== SPCC417.16 NADH dehydrogenase [ubiquinone] 1 alpha subcomplex subunit 4 homolog, Schizosaccharomyces pombe ==

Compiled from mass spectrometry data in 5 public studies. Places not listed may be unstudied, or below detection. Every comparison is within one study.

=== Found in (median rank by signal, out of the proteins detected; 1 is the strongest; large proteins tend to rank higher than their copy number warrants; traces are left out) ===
  cultured cells; #1400 of 2400 (3 studies, 1200 to 1500)

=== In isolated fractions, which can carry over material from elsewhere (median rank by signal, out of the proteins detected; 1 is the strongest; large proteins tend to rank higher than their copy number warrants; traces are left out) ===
  cultured cells, culture medium; #240 of 2800 (1 study)

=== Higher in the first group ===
  phosphate-free medium for 8 h vs before starvation — Schizosaccharomyces pombe whole-cell lysates — 1.8x
  phosphate-free medium for 12 h vs before starvation — Schizosaccharomyces pombe whole-cell lysates — 1.9x
  phosphate-free medium for 24 h vs before starvation — Schizosaccharomyces pombe whole-cell lysates — 2.5x

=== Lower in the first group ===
  thiamine (4 h, slp1 repression) vs 0 h — fission yeast p41-nmt1:slp1 cells grown in EMM — 1.9x (n=4)
  thiamine (5 h, slp1 repression) vs 0 h — fission yeast p41-nmt1:slp1 cells grown in EMM — 2.4x (n=4)
  thiamine (6 h, slp1 repression) vs 0 h — fission yeast p41-nmt1:slp1 cells grown in EMM — 3.4x (n=4)